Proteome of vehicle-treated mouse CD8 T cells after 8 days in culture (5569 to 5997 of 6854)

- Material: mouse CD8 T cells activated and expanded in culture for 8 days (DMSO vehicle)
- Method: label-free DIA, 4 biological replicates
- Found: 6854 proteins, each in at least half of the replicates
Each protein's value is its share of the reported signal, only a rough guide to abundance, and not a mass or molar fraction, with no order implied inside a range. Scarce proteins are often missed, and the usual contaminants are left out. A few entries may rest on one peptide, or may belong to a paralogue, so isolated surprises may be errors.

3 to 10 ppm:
Abca7 (ATP-binding cassette sub-family A member 7) [Q91V24]; Abcg3 (ATP-binding cassette sub-family G member 3) [Q99P81]; Abhd13 (Protein ABHD13) [Q80UX8]; Abhd17b (Alpha/beta hydrolase domain-containing protein 17B) [Q7M759]; Acox1 (Peroxisomal acyl-coenzyme A oxidase 1) [Q9R0H0]; Actg1 (Actin, cytoplasmic 2) [P63260]; Aff4 (AF4/FMR2 family member 4) [Q9ESC8]; Afmid (Kynurenine formamidase) [Q8K4H1].
Aftph (Aftiphilin) [Q80WT5]; Agap3 (Arf-GAP with GTPase, ANK repeat and PH domain-containing protein 3) [Q8VHH5]; Akap10 (A-kinase anchor protein 10, mitochondrial) [O88845]; Aldh5a1 (Succinate-semialdehyde dehydrogenase, mitochondrial) [Q8BWF0]; Alg1 (Chitobiosyldiphosphodolichol beta-mannosyltransferase) [Q921Q3]; Alkbh7 (Alpha-ketoglutarate-dependent dioxygenase alkB homolog 7, mitochondrial) [Q9D6Z0]; Als2 (Alsin) [Q920R0]; Amacr (Alpha-methylacyl-CoA racemase) [O09174].
Anapc11 (Anaphase-promoting complex subunit 11) [Q9CPX9]; Anapc16 (Anaphase-promoting complex subunit 16) [Q9CPV2]; Ankrd52 (Serine/threonine-protein phosphatase 6 regulatory ankyrin repeat subunit C) [Q8BTI7]; Ap4m1 (AP-4 complex subunit mu-1) [Q9JKC7]; Ap5z1 (AP-5 complex subunit zeta-1) [Q3U829]; Apex2 (DNA-(apurinic or apyrimidinic site) endonuclease 2) [Q68G58]; Arrb1 (Beta-arrestin-1) [Q8BWG8]; Asb6 (Ankyrin repeat and SOCS box protein 6) [Q91ZU1].
Asxl2 (Putative Polycomb group protein ASXL2) [Q8BZ32]; Atf2 (Cyclic AMP-dependent transcription factor ATF-2) [P16951]; Atp10a (Phospholipid-transporting ATPase VA) [O54827]; Atp8b2 (Phospholipid-transporting ATPase ID) [P98199]; Atpaf2 (ATP synthase mitochondrial F1 complex assembly factor 2) [Q91YY4]; Atxn3 (Ataxin-3) [Q9CVD2]; Bclaf3 (BCLAF1 and THRAP3 family member 3) [A2AG58]; Bfar (Bifunctional apoptosis regulator) [Q8R079].
Birc2 (Baculoviral IAP repeat-containing protein 2) [Q62210]; Bloc1s4 (Biogenesis of lysosome-related organelles complex 1 subunit 4) [Q8VED2]; Bnip2 (BCL2/adenovirus E1B 19 kDa protein-interacting protein 2) [O54940]; Bnip3l (BCL2/adenovirus E1B 19 kDa protein-interacting protein 3-like) [Q9Z2F7]; C1galt1c1 (C1GALT1-specific chaperone 1) [Q9JMG2]; Ca2 (Carbonic anhydrase 2) [P00920]; Caap1 (Caspase activity and apoptosis inhibitor 1) [Q8VDY9]; Casp8ap2 (CASP8-associated protein 2) [Q9WUF3].
Cbx2 (Chromobox protein homolog 2) [P30658]; Ccdc88c (Protein Daple) [Q6VGS5]; Ccdc97 (Coiled-coil domain-containing protein 97) [Q9DBT3]; Cchcr1 (Coiled-coil alpha-helical rod protein 1) [Q8K2I2]; Ccsap (Centriole, cilia and spindle-associated protein) [Q8QZT2]; Cd72 (B-cell differentiation antigen CD72) [P21855]; Cdk17 (Cyclin-dependent kinase 17) [Q8K0D0]; Cdk5rap2 (CDK5 regulatory subunit-associated protein 2) [Q8K389].
Cdkn2a (Tumor suppressor ARF) [Q64364]; Cenpm (Centromere protein M) [Q9CQA0]; Cenpn (Centromere protein N) [Q9CZW2]; Cenpu (Centromere protein U) [Q8C4M7]; Cep135 (Centrosomal protein of 135 kDa) [Q6P5D4]; Cep170 (Centrosomal protein of 170 kDa) [Q6A065]; Cep170b (Centrosomal protein of 170 kDa protein B) [Q80U49]; Cep41 (Centrosomal protein of 41 kDa) [Q99NF3].
Cep63 (Centrosomal protein of 63 kDa) [Q3UPP8]; Cep68 (Centrosomal protein of 68 kDa) [Q8C0D9]; Cercam (Inactive glycosyltransferase 25 family member 3) [A3KGW5]; Chmp7 (Charged multivesicular body protein 7) [Q8R1T1]; Ciao3 (Cytosolic iron-sulfur assembly component 3) [Q7TMW6]; Cir1 (Corepressor interacting with RBPJ 1) [Q9DA19]; Clcn5 (H(+)/Cl(-) exchange transporter 5) [Q9WVD4]; Clk4 (Dual specificity protein kinase CLK4) [O35493].
Cog2 (Conserved oligomeric Golgi complex subunit 2) [Q921L5]; Commd7 (COMM domain-containing protein 7) [Q8BG94]; Crb1 (Protein crumbs homolog 1) [Q8VHS2]; Crcp (DNA-directed RNA polymerase III subunit RPC9) [O35427]; Crip2 (Cysteine-rich protein 2) [Q9DCT8]; Csnk1g3 (Casein kinase I isoform gamma-3) [Q8C4X2]; Cyhr1 (Cysteine and histidine-rich protein 1) [Q9QXA1]; Cyp2s1 (Cytochrome P450 2S1) [Q9DBX6].
Cyp4f3 (Cytochrome P450 4F3) [Q99N16]; D3Ertd751e (UPF0462 protein C4orf33 homolog) [Q8BGN2]; Dcaf11 (DDB1- and CUL4-associated factor 11) [Q91VU6]; Ddx59 (Probable ATP-dependent RNA helicase DDX59) [Q9DBN9]; Deaf1 (Deformed epidermal autoregulatory factor 1 homolog) [Q9Z1T5]; Dennd1b (DENN domain-containing protein 1B) [Q3U1T9]; Dhx57 (Putative ATP-dependent RNA helicase DHX57) [Q6P5D3]; Dicer1 (Endoribonuclease Dicer) [Q8R418].
Dipk1a (Divergent protein kinase domain 1A) [Q9D6I7]; Dmac2l (ATP synthase subunit s, mitochondrial) [Q9CRA7]; Dnmt3b (DNA (cytosine-5)-methyltransferase 3B) [O88509]; Donson (Protein downstream neighbor of Son) [Q9QXP4]; Dpcd (Protein DPCD) [Q8BPA8]; Dph1 (2-(3-amino-3-carboxypropyl)histidine synthase subunit 1) [Q5NCQ5]; Dus1l (tRNA-dihydrouridine(16/17) synthase [NAD(P)(+)]-like) [Q8C2P3]; Dus4l (tRNA-dihydrouridine(20a/20b) synthase [NAD(P)+]-like) [Q32M08].
Dusp3 (Dual specificity protein phosphatase 3) [Q9D7X3]; Ears2 (Nondiscriminating glutamyl-tRNA synthetase EARS2, mitochondrial) [Q9CXJ1]; Eef2k (Eukaryotic elongation factor 2 kinase) [O08796]; Eid3 (EP300-interacting inhibitor of differentiation 3) [Q3V124]; Eif4e3 (Eukaryotic translation initiation factor 4E type 3) [Q9DBB5]; Eif4ebp2 (Eukaryotic translation initiation factor 4E-binding protein 2) [P70445]; Elovl1 (Very long chain fatty acid elongase 1) [Q9JLJ5]; Elovl5 (Very long chain fatty acid elongase 5) [Q8BHI7].
Elp6 (Elongator complex protein 6) [Q8BK75]; Enpp5 (Ectonucleotide pyrophosphatase/phosphodiesterase family member 5) [Q9EQG7]; Entpd7 (Ectonucleoside triphosphate diphosphohydrolase 7) [Q3TCT4]; Epc2 (Enhancer of polycomb homolog 2) [Q8C0I4]; Eurl (Protein EURL homolog) [Q9D7G4]; Faap100 (Fanconi anemia core complex-associated protein 100) [A2ACJ2]; Faap20 (Fanconi anemia core complex-associated protein 20) [Q3UN58]; Fam120c (Constitutive coactivator of PPAR-gamma-like protein 2) [Q8C3F2].
Fam221a (Protein FAM221A) [Q8C790]; Fam76a (Protein FAM76A) [Q922G2]; Fam91a1 (Protein FAM91A1) [Q3UVG3]; Fastkd5 (FAST kinase domain-containing protein 5, mitochondrial) [Q7TMV3]; Fbxl20 (F-box/LRR-repeat protein 20) [Q9CZV8]; Fbxl6 (F-box/LRR-repeat protein 6) [Q9QXW0]; Fhip2a (FHF complex subunit HOOK interacting protein 2A) [Q8CDM8]; Fig4 (Polyphosphoinositide phosphatase) [Q91WF7].
Fkrp (Ribitol 5-phosphate transferase FKRP) [Q8CG64]; Flcn (Folliculin) [Q8QZS3]; Flywch1 (FLYWCH-type zinc finger-containing protein 1) [Q8CI03]; Fn1 (Fibronectin) [P11276]; Foxo3 (Forkhead box protein O3) [Q9WVH4]; Foxp4 (Forkhead box protein P4) [Q9DBY0]; Fpgs (Folylpolyglutamate synthase, mitochondrial) [P48760]; Gabarap (Gamma-aminobutyric acid receptor-associated protein) [Q9DCD6].
Ganc (Neutral alpha-glucosidase C) [Q8BVW0]; Gatm (Glycine amidinotransferase, mitochondrial) [Q9D964]; Gbe1 (1,4-alpha-glucan-branching enzyme) [Q9D6Y9]; Gcc1 (GRIP and coiled-coil domain-containing protein 1) [Q9D4H2]; Gdap2 (Ganglioside-induced differentiation-associated protein 2) [Q9DBL2]; Gfod1 (Glucose-fructose oxidoreductase domain-containing protein 1) [Q3UHD2]; Gid4 (Glucose-induced degradation protein 4 homolog) [Q9CPY6]; Gid8 (Glucose-induced degradation protein 8 homolog) [Q9D7M1].
Glt8d1 (Glycosyltransferase 8 domain-containing protein 1) [Q6NSU3]; Gnal (Guanine nucleotide-binding protein G(olf) subunit alpha) [Q8CGK7]; Gng2 (Guanine nucleotide-binding protein G(I)/G(S)/G(O) subunit gamma-2) [P63213]; Gpat4 (Glycerol-3-phosphate acyltransferase 4) [Q8K2C8]; Gpc1 (Glypican-1) [Q9QZF2]; Gpr108 (Protein GPR108) [Q91WD0]; Gps2 (G protein pathway suppressor 2) [Q921N8]; Gramd1b (Protein Aster-B) [Q80TI0].
Gse1 (Genetic suppressor element 1) [Q3U3C9]; Gstm1 (Glutathione S-transferase Mu 1) [P10649]; Gtf2h1 (General transcription factor IIH subunit 1) [Q9DBA9]; Gtpbp8 (GTP-binding protein 8) [Q9CY28]; Hacd2 (Very-long-chain (3R)-3-hydroxyacyl-CoA dehydratase 2) [Q9D3B1]; Hace1 (E3 ubiquitin-protein ligase HACE1) [Q3U0D9]; Haspin (Serine/threonine-protein kinase haspin) [Q9Z0R0]; Hdc (Histidine decarboxylase) [P23738].
Herpud1 (Homocysteine-responsive endoplasmic reticulum-resident ubiquitin-like domain member 1 protein) [Q9JJK5]; Hgfac (Hepatocyte growth factor activator serine protease) [Q9R098]; Hint3 (Adenosine 5'-monophosphoramidase HINT3) [Q9CPS6]; Hmga1 (High mobility group protein HMG-I/HMG-Y) [P17095]; Hmgn1 (Non-histone chromosomal protein HMG-14) [P18608]; Hrob (Homologous recombination OB-fold protein) [Q32P12]; Ifnar2 (Interferon alpha/beta receptor 2) [O35664]; Ift140 (Intraflagellar transport protein 140 homolog) [E9PY46].
Igdcc4 (Immunoglobulin superfamily DCC subclass member 4) [Q9EQS9]; Igsf8 (Immunoglobulin superfamily member 8) [Q8R366]; Il27ra (Interleukin-27 receptor subunit alpha) [O70394]; Ilrun (Protein ILRUN) [Q3TT38]; Ing3 (Inhibitor of growth protein 3) [Q8VEK6]; Ing4 (Inhibitor of growth protein 4) [Q8C0D7]; Inip (SOSS complex subunit C) [Q3TXT3]; Ino80d (INO80 complex subunit D) [Q66JY2].
Irak1 (Interleukin-1 receptor-associated kinase 1) [Q62406]; Itga7 (Integrin alpha-7) [Q61738]; Itprid2 (Protein ITPRID2) [Q922B9]; Jmy (Junction-mediating and -regulatory protein) [Q9QXM1]; Kansl2 (KAT8 regulatory NSL complex subunit 2) [Q8BQR4]; Kat14 (Cysteine-rich protein 2-binding protein) [Q8CID0]; Kat2a (Histone acetyltransferase KAT2A) [Q9JHD2]; Khdc4 (KH homology domain-containing protein 4) [Q3TCX3].
Kif16b (Kinesin-like protein KIF16B) [B1AVY7]; Kif3b (Kinesin-like protein KIF3B) [Q61771]; Klf16 (Krueppel-like factor 16) [P58334]; Krtcap2 (Dolichyl-diphosphooligosaccharide--protein glycosyltransferase subunit KCP2) [Q5RL79]; Lag3 (Lymphocyte activation gene 3 protein) [Q61790]; Laptm4a (Lysosomal-associated transmembrane protein 4A) [Q60961]; Lax1 (Lymphocyte transmembrane adapter 1) [Q8BHB3]; Lmbrd1 (Lysosomal cobalamin transport escort protein LMBD1) [Q8K0B2].
Lmbrd2 (G-protein coupled receptor-associated protein LMBRD2) [Q8C561]; Lrif1 (Ligand-dependent nuclear receptor-interacting factor 1) [Q8CDD9]; Lrrc14 (Leucine-rich repeat-containing protein 14) [Q8VC16]; Lrrk1 (Leucine-rich repeat serine/threonine-protein kinase 1) [Q3UHC2]; Mad2l1bp (MAD2L1-binding protein) [Q9DCX1]; Map2k7 (Dual specificity mitogen-activated protein kinase kinase 7) [Q8CE90]; Mapk11 (Mitogen-activated protein kinase 11) [Q9WUI1]; Mapk12 (Mitogen-activated protein kinase 12) [O08911].
Marcks (Myristoylated alanine-rich C-kinase substrate) [P26645]; Mast3 (Microtubule-associated serine/threonine-protein kinase 3) [Q3U214]; Mastl (Serine/threonine-protein kinase greatwall) [Q8C0P0]; Mbip (MAP3K12-binding inhibitory protein 1) [Q99LQ1]; Mblac2 (Acyl-coenzyme A thioesterase MBLAC2) [Q8BL86]; Mcrs1 (Microspherule protein 1) [Q99L90]; Mcur1 (Mitochondrial calcium uniporter regulator 1) [Q9CXD6]; Me1 (NADP-dependent malic enzyme) [P06801].
Med10 (Mediator of RNA polymerase II transcription subunit 10) [Q9CXU0]; Med22 (Mediator of RNA polymerase II transcription subunit 22) [Q62276]; Med29 (Mediator of RNA polymerase II transcription subunit 29) [Q9DB91]; Med7 (Mediator of RNA polymerase II transcription subunit 7) [Q9CZB6]; Mettl23 (Histone-arginine methyltransferase METTL23) [A2AA28]; Mgmt (Methylated-DNA--protein-cysteine methyltransferase) [P26187]; Micu1 (Calcium uptake protein 1, mitochondrial) [Q8VCX5]; Mis18a (Protein Mis18-alpha) [Q9CZJ6].
Mlxip (MLX-interacting protein) [Q2VPU4]; Mob3c (MOB kinase activator 3C) [Q8BJG4]; Mocs1 (Molybdenum cofactor biosynthesis protein 1) [Q5RKZ7]; Mon1a (Vacuolar fusion protein MON1 homolog A) [Q6PDG8]; Mprip (Myosin phosphatase Rho-interacting protein) [P97434]; Mpv17l2 (Mpv17-like protein 2) [Q8VIK2]; Mrm2 (rRNA methyltransferase 2, mitochondrial) [Q9CPY0]; Mrtfa (Myocardin-related transcription factor A) [Q8K4J6].
Msi2 (RNA-binding protein Musashi homolog 2) [Q920Q6]; Mterf2 (Transcription termination factor 2, mitochondrial) [Q8BKY8]; Mtmr14 (Phosphatidylinositol-3,5-bisphosphate 3-phosphatase MTMR14) [Q8VEL2]; Mto1 (5-taurinomethyluridine-[tRNA] synthase subunit MTO1, mitochondrial) [Q923Z3]; Mtr (Methionine synthase) [A6H5Y3]; Mtrr (Methionine synthase reductase) [Q8C1A3]; Mutyh (Adenine DNA glycosylase) [Q99P21]; N4bp1 (NEDD4-binding protein 1) [Q6A037].
Naaa (N-acylethanolamine-hydrolyzing acid amidase) [Q9D7V9]; Nab2 (NGFI-A-binding protein 2) [Q61127]; Ndufab1 (Acyl carrier protein, mitochondrial) [Q9CR21]; Nedd9 (Enhancer of filamentation 1) [O35177]; Nepro (Nucleolus and neural progenitor protein) [Q8R2U2]; Nf2 (Merlin) [P46662]; Nfil3 (Nuclear factor interleukin-3-regulated protein) [O08750]; Nfx1 (Transcriptional repressor NF-X1) [B1AY10].
Nlrc5 (Protein NLRC5) [C3VPR6]; Nlrx1 (NLR family member X1) [Q3TL44]; Nme4 (Nucleoside diphosphate kinase, mitochondrial) [Q9WV84]; Nme6 (Nucleoside diphosphate kinase 6) [O88425]; Nprl3 (GATOR1 complex protein NPRL3) [Q8VIJ8]; Nr2c2ap (Nuclear receptor 2C2-associated protein) [Q3TV70]; Nudcd3 (NudC domain-containing protein 3) [Q8R1N4]; Ogfod3 (2-oxoglutarate and iron-dependent oxygenase domain-containing protein 3) [Q9D136].
Ogg1 (N-glycosylase/DNA lyase) [O08760]; Otud5 (OTU domain-containing protein 5) [Q3U2S4]; P10404 (MLV-related proviral Env polyprotein); P2rx4 (P2X purinoceptor 4) [Q9JJX6]; Pak4 (Serine/threonine-protein kinase PAK 4) [Q8BTW9]; Pan2 (PAN2-PAN3 deadenylation complex catalytic subunit Pan2) [Q8BGF7]; Papolg (Poly(A) polymerase gamma) [Q6PCL9]; Parp4 (Protein mono-ADP-ribosyltransferase PARP4) [E9PYK3].
Pcmtd1 (Protein-L-isoaspartate O-methyltransferase domain-containing protein 1) [P59913]; Pdcd2l (Programmed cell death protein 2-like) [Q8C5N5]; Pet100 (Protein PET100 homolog, mitochondrial) [P0DJE0]; Pex12 (Peroxisome assembly protein 12) [Q8VC48]; Pfn3 (Profilin-3) [Q9DAD6]; Phf12 (PHD finger protein 12) [Q5SPL2]; Piezo1 (Piezo-type mechanosensitive ion channel component 1) [E2JF22]; Pip5k1a (Phosphatidylinositol 4-phosphate 5-kinase type-1 alpha) [P70182].
Pklr (Pyruvate kinase PKLR) [P53657]; Plekhf2 (Pleckstrin homology domain-containing family F member 2) [Q91WB4]; Plekhm1 (Pleckstrin homology domain-containing family M member 1) [Q7TSI1]; Plod3 (Multifunctional procollagen lysine hydroxylase and glycosyltransferase LH3) [Q9R0E1]; Plxdc2 (Plexin domain-containing protein 2) [Q9DC11]; Plxnb2 (Plexin-B2) [B2RXS4]; Poc1a (POC1 centriolar protein homolog A) [Q8JZX3]; Poglut2 (Protein O-glucosyltransferase 2) [Q9JHP7].
Polg (DNA polymerase subunit gamma-1) [P54099]; Polh (DNA polymerase eta) [Q9JJN0]; Polk (DNA polymerase kappa) [Q9QUG2]; Polr3d (DNA-directed RNA polymerase III subunit RPC4) [Q91WD1]; Pomgnt1 (Protein O-linked-mannose beta-1,2-N-acetylglucosaminyltransferase 1) [Q91X88]; Pop7 (Ribonuclease P protein subunit p20) [Q9DCH2]; Ppp1r13b (Apoptosis-stimulating of p53 protein 1) [Q62415]; Ppp1r35 (Protein phosphatase 1 regulatory subunit 35) [Q9D8C8].
Pradc1 (Protease-associated domain-containing protein 1) [Q9D9N8]; Prkci (Protein kinase C iota type) [Q62074]; Prkra (Interferon-inducible double-stranded RNA-dependent protein kinase activator A) [Q9WTX2]; Prmt9 (Protein arginine N-methyltransferase 9) [Q3U3W5]; Proser1 (Proline and serine-rich protein 1) [Q5PRE5]; Psen2 (Presenilin-2) [Q61144]; Ptcd1 (Pentatricopeptide repeat-containing protein 1, mitochondrial) [Q8C2E4]; Ptpn4 (Tyrosine-protein phosphatase non-receptor type 4) [Q9WU22].
Pygl (Glycogen phosphorylase, liver form) [Q9ET01]; Q5EBG8 (Uncharacterized protein C1orf50 homolog); Q8VCE4 (Uncharacterized protein C9orf40 homolog); Rab24 (Ras-related protein Rab-24) [P35290]; Rabep1 (Rab GTPase-binding effector protein 1) [O35551]; Rabggtb (Geranylgeranyl transferase type-2 subunit beta) [P53612]; Rad54l (DNA repair and recombination protein RAD54-like) [P70270]; Ralgapa1 (Ral GTPase-activating protein subunit alpha-1) [Q6GYP7].
Ralgapa2/Rpl26 (Ral GTPase-activating protein subunit alpha-2) [A3KGS3]; Rasgrp1 (RAS guanyl-releasing protein 1) [Q9Z1S3]; Rbks (Ribokinase) [Q8R1Q9]; Rbm43 (RNA-binding protein 43) [Q99J64]; Rbm4b (RNA-binding protein 4B) [Q8VE92]; Rc3h1 (Roquin-1) [Q4VGL6]; Rc3h2/Rc3h1 (Roquin-2) [P0C090]; Relt (Tumor necrosis factor receptor superfamily member 19L) [Q8BX43].
Rft1 (Man(5)GlcNAc(2)-PP-dolichol translocation protein RFT1) [Q8C3B8]; Rgp1 (RAB6A-GEF complex partner protein 2) [Q8BHT7]; Ric1 (Guanine nucleotide exchange factor subunit RIC1) [Q69ZJ7]; Rictor (Rapamycin-insensitive companion of mTOR) [Q6QI06]; Rint1 (RAD50-interacting protein 1) [Q8BZ36]; Rmnd5a (E3 ubiquitin-protein ligase RMND5A) [Q80YQ8]; Rnf138 (E3 ubiquitin-protein ligase RNF138) [Q9CQE0]; Rnf141 (RING finger protein 141) [Q99MB7].
Rnf25 (E3 ubiquitin-protein ligase RNF25) [Q9QZR0]; Rreb1 (Ras-responsive element-binding protein 1) [Q3UH06]; Rrp36 (Ribosomal RNA processing protein 36 homolog) [Q3UFY0]; Runx1 (Runt-related transcription factor 1) [Q03347]; Rusc1 (AP-4 complex accessory subunit RUSC1) [Q8BG26]; Rybp (RING1 and YY1-binding protein) [Q8CCI5]; S100pbp (S100P-binding protein) [Q9D5K4]; S1pr4 (Sphingosine 1-phosphate receptor 4) [Q9Z0L1].
Sac3d1 (SAC3 domain-containing protein 1) [A6H687]; Scml4 (Sex comb on midleg-like protein 4) [Q80VG1]; Serpina3f/Serpina3n (Serine protease inhibitor A3F) [Q80X76]; Serping1 (Plasma protease C1 inhibitor) [P97290]; Setdb1 (Histone-lysine N-methyltransferase SETDB1) [O88974]; Setdb2 (Histone-lysine N-methyltransferase SETDB2) [Q8C267]; Sft2d2 (Vesicle transport protein SFT2B) [Q8VD57]; Siae (Sialate O-acetylesterase) [P70665].
Sirt6 (NAD-dependent protein deacylase sirtuin-6) [P59941]; Slc19a1 (Reduced folate transporter) [P41438]; Slc20a1 (Sodium-dependent phosphate transporter 1) [Q61609]; Slc25a16 (Solute carrier family 25 member 16) [Q8C0K5]; Slc25a19 (Mitochondrial thiamine pyrophosphate carrier) [Q9DAM5]; Slc30a5 (Proton-coupled zinc antiporter SLC30A5) [Q8R4H9]; Slc30a6 (Zinc transporter 6) [Q8BJM5]; Slc30a9 (Proton-coupled zinc antiporter SLC30A9, mitochondrial) [Q5IRJ6].
Slc35a2 (UDP-galactose translocator) [Q9R0M8]; Slc38a9 (Neutral amino acid transporter 9) [Q8BGD6]; Slc39a11 (Zinc transporter ZIP11) [Q8BWY7]; Slc43a3 (Equilibrative nucleobase transporter 1) [A2AVZ9]; Smg5 (Nonsense-mediated mRNA decay factor SMG5) [Q6ZPY2]; Smim12 (Small integral membrane protein 12) [Q78RX3]; Soat2 (Sterol O-acyltransferase 2) [O88908]; Sord (Sorbitol dehydrogenase) [Q64442].
Spag1 (Sperm-associated antigen 1) [Q80ZX8]; Spag5 (Sperm-associated antigen 5) [Q7TME2]; Spart (Spartin) [Q8R1X6]; Spata31f3 (Protein SPATA31F3) [Q80YD3]; Srebf2 (Sterol regulatory element-binding protein 2) [Q3U1N2]; Ssbp3 (Single-stranded DNA-binding protein 3) [Q9D032]; St6galnac4 (Alpha-N-acetyl-neuraminyl-2,3-beta-galactosyl-1,3-N-acetyl-galactosaminide alpha-2,6-sialyltransferase) [Q9R2B6]; Stam (Signal transducing adapter molecule 1) [P70297].
Stk11 (Serine/threonine-protein kinase STK11) [Q9WTK7]; Stx16 (Syntaxin-16) [Q8BVI5]; Syap1 (Synapse-associated protein 1) [Q9D5V6]; Tada3 (Transcriptional adapter 3) [Q8R0L9]; Taf1a (TATA box-binding protein-associated factor RNA polymerase I subunit A) [P97357]; Taf1c (TATA box-binding protein-associated factor RNA polymerase I subunit C) [Q6PDZ2]; Tango6 (Transport and Golgi organization protein 6 homolog) [Q8C3S2]; Tbc1d25 (TBC1 domain family member 25) [A1A5B6].
Tbpl1 (TATA box-binding protein-like 1) [P62340]; Tdg (G/T mismatch-specific thymine DNA glycosylase) [P56581]; Tdrp (Testis development-related protein) [Q8C5P7]; Tespa1 (Protein TESPA1) [Q3U132]; Tfb2m (Dimethyladenosine transferase 2, mitochondrial) [Q3TL26]; Tfpt (TCF3 fusion partner homolog) [Q3U1J1]; Tgfbr1 (TGF-beta receptor type-1) [Q64729]; Thap12 (52 kDa repressor of the inhibitor of the protein kinase) [Q9CUX1].
Thbs4 (Thrombospondin-4) [Q9Z1T2]; Them4 (Acyl-coenzyme A thioesterase THEM4) [Q3UUI3]; Thnsl1 (Threonine synthase-like 1) [Q8BH55]; Tigit (T-cell immunoreceptor with Ig and ITIM domains) [P86176]; Tjp3/Tjp2 (Tight junction protein ZO-3) [Q9QXY1]; Tmco4 (Transmembrane and coiled-coil domain-containing protein 4) [Q91WU4]; Tmem129 (E3 ubiquitin-protein ligase TM129) [Q8K304]; Tmem131 (Transmembrane protein 131) [O70472].
Tmem175 (Endosomal/lysosomal proton channel TMEM175) [Q9CXY1]; Tmem205 (Transmembrane protein 205) [Q91XE8]; Tmem260 (Protein O-mannosyl-transferase TMEM260) [Q8BMD6]; Tmem263 (Transmembrane protein 263) [Q9DAM7]; Tmem71 (Transmembrane protein 71) [Q149F5]; Tmem9 (Proton-transporting V-type ATPase complex assembly regulator TMEM9) [Q9CR23]; Tom1l2 (TOM1-like protein 2) [Q5SRX1]; Topors (E3 ubiquitin-protein ligase Topors) [Q80Z37].
Tor1aip2 (Torsin-1A-interacting protein 2, isoform IFRG15) [Q9ER81]; Traf5 (TNF receptor-associated factor 5) [P70191]; Trappc6a (Trafficking protein particle complex subunit 6A) [Q78XR0]; Trex1 (Three-prime repair exonuclease 1) [Q91XB0]; Trio (Triple functional domain protein) [Q0KL02]; Trit1 (tRNA dimethylallyltransferase) [Q80UN9]; Tsc2 (Tuberin) [Q61037]; Tspyl1 (Testis-specific Y-encoded-like protein 1) [O88852].
Ttc14 (Tetratricopeptide repeat protein 14) [Q9CSP9]; Ttc33 (Tetratricopeptide repeat protein 33) [Q9D6K7]; Tti1 (TELO2-interacting protein 1 homolog) [Q91V83]; Tti2 (TELO2-interacting protein 2) [Q8BGV4]; Ttpal (Alpha-tocopherol transfer protein-like) [Q9D3D0]; Tubb3 (Tubulin beta-3 chain) [Q9ERD7]; Twnk (Twinkle mtDNA helicase) [Q8CIW5]; Twsg1 (Twisted gastrulation protein homolog 1) [Q9EP52].
Txndc11 (Thioredoxin domain-containing protein 11) [Q8K2W3]; Txndc16 (Thioredoxin domain-containing protein 16) [Q7TN22]; Tyw5 (tRNA wybutosine-synthesizing protein 5) [A2RSX7]; Ubac1 (Ubiquitin-associated domain-containing protein 1) [Q8VDI7]; Ube2f (NEDD8-conjugating enzyme UBE2F) [Q9CY34]; Ubxn8 (UBX domain-containing protein 8) [Q9QZ49]; Ulk3 (Serine/threonine-protein kinase ULK3) [Q3U3Q1]; Unc93b1 (Protein unc-93 homolog B1) [Q8VCW4].
Ung (Uracil-DNA glycosylase) [P97931]; Unk (RING finger protein unkempt homolog) [Q8BL48]; Uqcr11 (Cytochrome b-c1 complex subunit 10) [Q9CPX8]; Urgcp (Up-regulator of cell proliferation) [Q5NCI0]; Usb1 (U6 snRNA phosphodiesterase 1) [Q91W78]; Usp46/Usp12 (Ubiquitin carboxyl-terminal hydrolase 46) [P62069]; Vamp2 (Vesicle-associated membrane protein 2) [P63044]; Vav3 (Guanine nucleotide exchange factor VAV3) [Q9R0C8].
Wdr53 (WD repeat-containing protein 53) [Q9DB94]; Wdr59 (GATOR2 complex protein WDR59) [Q8C0M0]; Wdr83 (WD repeat domain-containing protein 83) [Q9DAJ4]; Whr1 (Winged helix repair factor 1) [Q9JHN8]; Wrap53 (Telomerase Cajal body protein 1) [Q8VC51]; Wrn (Bifunctional 3'-5' exonuclease/ATP-dependent helicase WRN) [O09053]; Xpo6 (Exportin-6) [Q924Z6]; Xylt2 (Xylosyltransferase 2) [Q9EPL0].
Zbtb1 (Zinc finger and BTB domain-containing protein 1) [Q91VL9]; Zbtb11 (Zinc finger and BTB domain-containing protein 11) [G5E8B9]; Zbtb33 (Transcriptional regulator Kaiso) [Q8BN78]; Zc3h12d (Probable ribonuclease ZC3H12D) [Q8BIY3]; Zcchc4 (rRNA N(6)-adenosine-methyltransferase ZCCHC4) [Q8BKW4]; Zdhhc5 (Palmitoyltransferase ZDHHC5) [Q8VDZ4]; Zdhhc6 (Palmitoyltransferase ZDHHC6) [Q9CPV7]; Zeb1 (Zinc finger E-box-binding homeobox 1) [Q64318].
Zfand2b (AN1-type zinc finger protein 2B) [Q91X58]; Zfp646 (Zinc finger protein 646) [Q6NV66]; Zhx1 (Zinc fingers and homeoboxes protein 1) [P70121]; Znf106 (Zinc finger protein 106) [O88466]; Znf131 (Zinc finger protein 131) [Q8K3J5]; Znf143 (Zinc finger protein 143) [O70230]; Znf219 (Zinc finger protein 219) [Q6IQX8]; Znf24 (Zinc finger protein 24) [Q91VN1].
Znf330 (Zinc finger protein 330) [Q922H9]; Znf771 (Zinc finger protein 771) [Q8BJ90]; Znrf2 (E3 ubiquitin-protein ligase ZNRF2) [Q71FD5]; Zrsr2 (U2 small nuclear ribonucleoprotein auxiliary factor 35 kDa subunit-related protein 2) [Q62377]; Zscan26 (Zinc finger and SCAN domain-containing protein 26) [Q5RJ54].